== Ppp1r14b, Protein phosphatase 1 regulatory subunit 14B, Rattus norvegicus ==

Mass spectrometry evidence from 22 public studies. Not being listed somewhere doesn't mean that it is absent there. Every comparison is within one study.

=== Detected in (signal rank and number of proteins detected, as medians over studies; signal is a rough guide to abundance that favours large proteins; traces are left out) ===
• cardiac fibroblasts | #640 of 2800 (1 study)
• cardiomyocytes | #880 of 3000 (1 study)
• cultured neuronal cells | #1800 of 6300 (1 study)
• PC12 cells | #1300 of 3600 (1 study)
• astrocytes | #1600 of 3700 (1 study)
• ovary | #1400 of 2400 (1 study)
• heart | #1300 of 2100 (3 studies, 720 to 2900)
• INS-1 cells | #2000 of 4600 (1 study)
• bone marrow mesenchymal stromal cells | #2600 of 7300 (1 study)
• testis | #1900 of 3100 (3 studies, 1800 to 2700)
• INS-1E cells | #3800 of 10000 (1 study)
• cortical neurons | #3000 of 4700 (1 study)
• right ventricle | #3500 of 5300 (1 study)
• hippocampus | #5100 of 8500 (2 studies, 4500 to 5600)
• neurointermediate lobe of pituitary | #4700 of 7000 (1 study)
• heart primordium | #4900 of 7200 (1 study)

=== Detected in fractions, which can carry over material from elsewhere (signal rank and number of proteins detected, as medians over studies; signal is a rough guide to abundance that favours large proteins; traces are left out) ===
• INS-1E cells, cytoplasm | #1300 of 6800 (1 study)

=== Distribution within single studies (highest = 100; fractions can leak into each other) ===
• tumor cell spheroids 100, angiotumoroids 41, microvascular fragment spheroids 36
• fractions of INS-1E cells: cytoplasm 100, whole 17, membranes 1, nucleus 1

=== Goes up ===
• MCAO with 7 days reperfusion vs sham [right cerebral cortex of adult rats]: 2.1x (n=4)
• MCAO with 14 days reperfusion vs sham [right cerebral cortex of adult rats]: 1.6x (n=4)

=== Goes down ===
• angiotumoroid (tumor cells plus microvascular fragments) vs tumor cell spheroid [angiotumoroids of primary rat breast tumor cells co-cultured with adipose-derived microvascular fragments in low-attachment culture vs spheroids of primary rat breast tumor cells grown in low-attachment culture]: 2.2x (n=4)

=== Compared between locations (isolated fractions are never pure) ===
• cardiac fibroblasts vs cardiomyocytes [Rattus norvegicus]: 1.5x higher (n=3)
• cytoplasm vs total lysate [Rattus norvegicus INS-1E cells]: 3.5x higher (n=3)
• membrane fraction vs total lysate [Rattus norvegicus INS-1E cells]: 18x lower (n=3)
• nucleus vs total lysate [Rattus norvegicus INS-1E cells]: 24x lower (n=3)
• testis vs kidney [Rattus norvegicus]: 3.7x higher (n=4)